rpmG1 (Large ribosomal subunit protein bL33A) in Mycolicibacterium smegmatis [A0QS39]

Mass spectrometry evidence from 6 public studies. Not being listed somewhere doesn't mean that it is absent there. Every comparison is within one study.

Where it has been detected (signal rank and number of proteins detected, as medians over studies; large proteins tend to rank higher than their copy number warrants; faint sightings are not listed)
  cultured cells — no. 640 of 3200 (6 studies, 210 to 1400)

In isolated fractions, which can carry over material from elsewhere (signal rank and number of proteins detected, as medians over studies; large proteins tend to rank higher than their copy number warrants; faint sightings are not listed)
  cultured cells, ribosomes — no. 180 of 3100 (1 study)

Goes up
  ΔaltRP mutant vs wild type, both zinc-limited [Mycolicibacterium smegmatis mc2155 altRP operon deletion mutant cultures vs Mycolicibacterium smegmatis mc2155 wild-type cultures]: quantified only in ΔaltRP zinc-limited (n=3)
  ΔaltRP deletion vs ΔaltRP complemented with the altRP operon, zinc-limited [cell lysates of Mycolicibacterium smegmatis mc2155 cultured in Sauton's medium without zinc supplementation]: 3.7x (n=5)
  ΔaltRP deletion vs ΔaltRP complemented with the altRP operon, zinc-limited [ribosomes purified by sucrose cushion from Mycolicibacterium smegmatis mc2155 cultured in Sauton's medium without zinc supplementation]: 5.7x (n=5)

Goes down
  zinc-limited vs zinc-replete medium [Mycolicibacterium smegmatis mc2155 wild-type cultures]: quantified only in WT zinc-replete (n=3)